Proteome of macrodissected high-grade dysplasia regions in human FFPE colorectal adenomas without recurrence [1-405 of 7305]

Regions of high-grade dysplasia were macrodissected from archival FFPE colorectal adenomas. These adenomas belong to an extended cohort of patients who had no further neoplasm within ten years of resection. Macrodissection enriches the dysplastic area but does not separate individual cell types.

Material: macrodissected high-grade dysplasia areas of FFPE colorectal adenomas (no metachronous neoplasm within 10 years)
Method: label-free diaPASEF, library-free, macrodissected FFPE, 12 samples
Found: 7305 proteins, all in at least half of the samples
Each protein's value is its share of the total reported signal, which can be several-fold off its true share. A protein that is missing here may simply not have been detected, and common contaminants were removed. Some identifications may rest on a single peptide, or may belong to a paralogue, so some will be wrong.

Gene	Protein id	Abundance (%)
H4C1	P62805	0.98
H2AC21	Q8IUE6	0.97
HBB	P68871	0.85
EEF1A1	P68104	0.62
ACTB	P60709	0.6
HSPA8	P11142	0.59
KRT8	P05787	0.55
KRT19	P08727	0.52
ATP5F1B	P06576	0.52
ALB	P02768	0.5
TUBB4B	P68371	0.49
HSP90B1	P14625	0.48
TPM3	P06753	0.47
TUBB	P07437	0.46
LGALS3	P17931	0.44
KRT18	P05783	0.44
HBA1	P69905	0.43
S100A6	P06703	0.42
HSP90AA1	P07900	0.4
HSP90AB1	P08238	0.37
ALDOA	P04075	0.36
MYL6	P60660	0.34
PRDX4	Q13162	0.33
AGR2	O95994	0.33
PRDX5	P30044	0.32
H3-7	Q5TEC6	0.31
ATP1A1	P05023	0.31
PKM	P14618	0.3
VIM	P08670	0.3
LMNA	P02545	0.3
TUBA1C	Q9BQE3	0.29
MYH9	P35579	0.29
HSPE1	P61604	0.29
PPIA	P62937	0.28
UBC	P0CG48	0.27
HNRNPA2B1	P22626	0.27
IDH1	O75874	0.27
CLIC1	O00299	0.26
SLC25A3	Q00325	0.26
TAGLN2	P37802	0.25
COL6A1	P12109	0.24
ATP5F1A	P25705	0.23
H1-4	P10412	0.23
CALM2	P0DP24	0.23
PDLIM1	O00151	0.23
ANXA2	P07355	0.22
MDH2	P40926	0.22
LGALS4	P56470	0.21
HSPA5	P11021	0.21
HSPA9	P38646	0.2
PDIA3	P30101	0.2
PSMA1	P25786	0.2
GAPDH	P04406	0.19
IGHA1	P01876	0.19
MIF	P14174	0.19
PRDX2	P32119	0.19
DDOST	P39656	0.19
FABP1	P07148	0.19
ANXA5	P08758	0.18
HSPD1	P10809	0.18
YWHAZ	P63104	0.18
TGFBI	Q15582	0.18
SELENBP1	Q13228	0.18
HNRNPM	P52272	0.18
ETHE1	O95571	0.18
YWHAE	P62258	0.18
ACTA1	P68133	0.17
GOT2	P00505	0.17
LDHA	P00338	0.17
ITGB4	P16144	0.17
TRAP1	Q12931	0.17
MYH14	Q7Z406	0.17
HNRNPK	P61978	0.17
H2AC20/H2AC18	Q16777	0.17
SND1	Q7KZF4	0.17
HNRNPC	P07910	0.16
MT-CO2	P00403	0.16
ANXA3	P12429	0.16
ENO1	P06733	0.16
KRT20	P35900	0.16
IGHG1	P01857	0.16
PHB2	Q99623	0.16
HADH	Q16836	0.16
JCHAIN	P01591	0.15
TXN	P10599	0.15
ETFB	P38117	0.15
EEF2	P13639	0.15
SLC25A5	P05141	0.15
GMDS	O60547	0.14
ALDH2	P05091	0.14
MLEC	Q14165	0.14
PPA1	Q15181	0.14
NCL	P19338	0.14
TPI1	P60174	0.14
PRDX1	Q06830	0.14
DLST	P36957	0.14
ACTN4	O43707	0.14
SYNCRIP	O60506	0.14
PHB1	P35232	0.14
HNRNPF	P52597	0.14
PFN1	P07737	0.14
GPI	P06744	0.14
COL3A1	P02461	0.14
RACK1	P63244	0.14
RPL23A	P62750	0.13
CDH17	Q12864	0.13
COL6A3	P12111	0.13
HP	P00738	0.13
HSD17B10	Q99714	0.13
CHCHD2P9/CHCHD2	Q5T1J5	0.13
CKB	P12277	0.13
PPIB	P23284	0.13
RTN4	Q9NQC3	0.13
MAPK1	P28482	0.13
SFPQ	P23246	0.13
CS	O75390	0.12
CLTC	Q00610	0.12
COL1A1	P02452	0.12
EEF1G	P26641	0.12
TKT	P29401	0.12
DHX9	Q08211	0.12
PRDX6	P30041	0.12
APOA1	P02647	0.12
COPA	P53621	0.12
S100A11	P31949	0.12
MYL12B	O14950	0.12
LRPPRC	P42704	0.12
HSPB1	P04792	0.12
TUFM	P49411	0.12
DSP	P15924	0.12
YWHAB	P31946	0.12
CTNNB1	P35222	0.11
HSPA1A/HSPA1B	P0DMV8	0.11
NME1	P15531	0.11
RPL13	P26373	0.11
ACTN1	P12814	0.11
ANXA4	P09525	0.11
CEACAM5	P06731	0.11
RPL35A	P18077	0.11
MVP	Q14764	0.11
FLNA	P21333	0.11
CKMT1A	P12532	0.11
RPS3	P23396	0.11
KPNB1	Q14974	0.11
PGLS	O95336	0.11
TST	Q16762	0.11
RPSA	P08865	0.11
AHCY	P23526	0.11
GANAB	Q14697	0.11
PSME1	Q06323	0.11
CCT8	P50990	0.11
DDX39B	Q13838	0.11
NONO	Q15233	0.1
RPS18	P62269	0.1
SRI	P30626	0.1
SRSF7	Q16629	0.1
MGST2	Q99735	0.1
LDHB	P07195	0.1
H2BC5	P58876	0.1
IQGAP1	P46940	0.1
RNH1	P13489	0.1
ARPC4	P59998	0.1
LCP1	P13796	0.1
COL1A2	P08123	0.1
ATP5PO	P48047	0.099
UQCRFS1	P47985	0.098
NIPSNAP2	O75323	0.097
PDCD4	Q53EL6	0.096
APRT	P07741	0.096
GSTO1	P78417	0.096
S100P	P25815	0.096
RPS9	P46781	0.095
TXNDC5	Q8NBS9	0.095
PRKDC	P78527	0.094
SH3BGRL3	Q9H299	0.094
CTNNA1	P35221	0.094
H1-5	P16401	0.093
GSN	P06396	0.092
PCBP1	Q15365	0.092
PYGB	P11216	0.091
CMPK1	P30085	0.09
HNRNPU	Q00839	0.09
COL6A2	P12110	0.09
KHSRP	Q92945	0.09
HBD	P02042	0.09
GLUD1	P00367	0.089
TPM4	P67936	0.087
RPL6	Q02878	0.087
RPN1	P04843	0.087
HNRNPL	P14866	0.086
SRSF6	Q13247	0.086
LMNB1	P20700	0.086
IGKC	P01834	0.085
RPS4X	P62701	0.085
TUBA4A	P68366	0.084
RAC1	P63000	0.084
RBM39	Q14498	0.084
SERPINA1	P01009	0.083
GOT1	P17174	0.083
PLEC	Q15149	0.082
PGK1	P00558	0.082
COPB2	P35606	0.082
ACO2	Q99798	0.08
PDIA4	P13667	0.08
ARF1	P84077	0.08
ANXA6	P08133	0.079
VCL	P18206	0.079
HADHB	P55084	0.079
IGHA2	P01877	0.079
CKAP4	Q07065	0.078
IGHM	P01871	0.078
SPTAN1	Q13813	0.078
FBN1	P35555	0.078
CDH1	P12830	0.077
ARF4	P18085	0.077
HLA-A	P04439	0.077
EPX	P11678	0.076
GPA33	Q99795	0.076
TF	P02787	0.076
BLVRB	P30043	0.076
TSPAN8	P19075	0.076
UBA1	P22314	0.076
FUBP1	Q96AE4	0.076
UBE2N	P61088	0.076
ACP1	P24666	0.076
GFPT1	Q06210	0.076
SPTBN1	Q01082	0.075
EIF4A1	P60842	0.075
CAPN1	P07384	0.074
LYPLA1	O75608	0.074
PARK7	Q99497	0.074
FCGBP	Q9Y6R7	0.074
ACTR2	P61160	0.074
SET	Q01105	0.074
SLC25A24	Q6NUK1	0.074
RPL27A	P46776	0.074
EZR	P15311	0.074
ACADM	P11310	0.073
TFRC	P02786	0.073
NPM1	P06748	0.073
CAT	P04040	0.073
GDI2	P50395	0.073
RPS14	P62263	0.072
ARHGDIB	P52566	0.072
HMGCS2	P54868	0.072
ALDH1B1	P30837	0.072
LYZ	P61626	0.072
VCP	P55072	0.071
P4HB	P07237	0.071
SUMO1P1/SUMO1	G2XKQ0	0.071
MAOA	P21397	0.07
CAND1	Q86VP6	0.07
RPS3A	P61247	0.07
GSTP1	P09211	0.069
GSS	P48637	0.069
PA2G4	Q9UQ80	0.069
CCT6A	P40227	0.069
EEF1D	P29692	0.069
SUB1	P53999	0.069
ALDH7A1	P49419	0.069
COX5A	P20674	0.068
RPLP2	P05387	0.068
CYCS	P99999	0.068
TMSB4X	P62328	0.068
PSMA4	P25789	0.068
YWHAG	P61981	0.068
SSBP1	Q04837	0.068
GNAI2	P04899	0.067
PDXDC1	Q6P996	0.067
PGRMC1	O00264	0.067
PPP2R1A	P30153	0.067
VASP	P50552	0.066
SNRPGP15/SNRPG	A8MWD9	0.066
ATP5F1C	P36542	0.066
XRCC6	P12956	0.065
MYO1D	O94832	0.065
GSTK1	Q9Y2Q3	0.065
RAB5C	P51148	0.065
PRDX3	P30048	0.065
RRBP1	Q9P2E9	0.064
GLO1	Q04760	0.064
PCK2	Q16822	0.064
TMEM109	Q9BVC6	0.064
HNRNPA1	P09651	0.064
UQCRC1	P31930	0.064
NAMPT	P43490	0.064
PDCD6IP	Q8WUM4	0.064
MPST	P25325	0.064
S100A10	P60903	0.063
CAPZB	P47756	0.063
STIP1	P31948	0.063
SUCLG2	Q96I99	0.063
IGKV3-15	P01624	0.063
ALDH9A1	P49189	0.063
WDR1	O75083	0.063
NOP58	Q9Y2X3	0.063
TCP1	P17987	0.063
LASP1	Q14847	0.062
FN1	P02751	0.062
GFM1	Q96RP9	0.062
SERPINB1	P30740	0.062
HARS1	P12081	0.062
HNRNPA0	Q13151	0.062
COX6C	P09669	0.062
UBE2V1	Q13404	0.061
YWHAQ	P27348	0.061
MYH11	P35749	0.061
SHMT2	P34897	0.061
CYC1	P08574	0.061
ANXA11	P50995	0.061
RPS20	P60866	0.061
DYNC1H1	Q14204	0.061
CALR	P27797	0.06
ETFA	P13804	0.06
HNRNPR	O43390	0.06
CTSB	P07858	0.06
ORM1	P02763	0.06
FLNB	O75369	0.06
CAPZA1	P52907	0.059
MZB1	Q8WU39	0.059
AKR1A1	P14550	0.059
API5	Q9BZZ5	0.059
PSMC6	P62333	0.059
TMPO	P42166	0.059
PDHA1	P08559	0.058
EIF2S3	P41091	0.058
EIF4H	Q15056	0.058
SERPINB6	P35237	0.058
RCC1	P18754	0.058
GNAS	P63092	0.057
SNRPD3	P62318	0.057
ARHGDIA	P52565	0.057
FBLN5	Q9UBX5	0.057
DSG2	Q14126	0.057
TPM1	P09493	0.057
VTN	P04004	0.057
COPE	O14579	0.057
TRIM28	Q13263	0.057
CCT5	P48643	0.057
MSN	P26038	0.056
RAB14	P61106	0.056
ALDH18A1	P54886	0.056
ATIC	P31939	0.056
ARFIP1	P53367	0.056
PLP2	Q04941	0.056
CCT2	P78371	0.056
STOML2	Q9UJZ1	0.056
STARD10	Q9Y365	0.056
AHCYL1	O43865	0.056
CCT7	Q99832	0.056
RPS21	P63220	0.055
ANXA1	P04083	0.055
PKP3	Q9Y446	0.055
RNPEP	Q9H4A4	0.055
FABP5	Q01469	0.054
HDHD3	Q9BSH5	0.054
CPT1A	P50416	0.054
TGM2	P21980	0.054
VIL1	P09327	0.054
COTL1	Q14019	0.054
LUM	P51884	0.054
PIGR	P01833	0.053
DDAH1	O94760	0.053
JUP	P14923	0.053
PSMA6	P60900	0.053
COX4I1	P13073	0.053
ACSL5	Q9ULC5	0.053
SQOR	Q9Y6N5	0.053
DDX3X	O00571	0.053
CES2	O00748	0.053
CYFIP1	Q7L576	0.052
KATNAL2	Q8IYT4	0.052
EIF4A3	P38919	0.052
IDH2	P48735	0.052
VDAC1	P21796	0.052
RAB11B	Q15907	0.052
ITGA6	P23229	0.052
FGA	P02671	0.052
POF1B	Q8WVV4	0.052
IMMT	Q16891	0.052
PSMB1	P20618	0.052
CTSD	P07339	0.052
OGDH	Q02218	0.052
AARS1	P49588	0.051
TYMP	P19971	0.051
LGALS1	P09382	0.051
FASN	P49327	0.051
CNDP2	Q96KP4	0.051
CBR1	P16152	0.051
VPS26A	O75436	0.051
ACTBL2	Q562R1	0.05
STT3A	P46977	0.05
COX5B	P10606	0.05
EIF6	P56537	0.05
SULT1A3/SULT1A4	P0DMM9	0.05
AK2	P54819	0.05
CTSS	P25774	0.05
HMGB1	P09429	0.05
IMPDH2	P12268	0.049
CORO1A	P31146	0.049
FH	P07954	0.049
HLA-B	P01889	0.049
SCCPDH	Q8NBX0	0.049
ERAP1	Q9NZ08	0.049
A1BG	P04217	0.049

Epithelial keratins 8, 18 and 19, galectin-3, galectin-4 and AGR2 sit alongside vimentin and type VI collagen, reflecting dysplastic epithelium with its stroma. Hemoglobin ranks near the top because of blood in the tissue.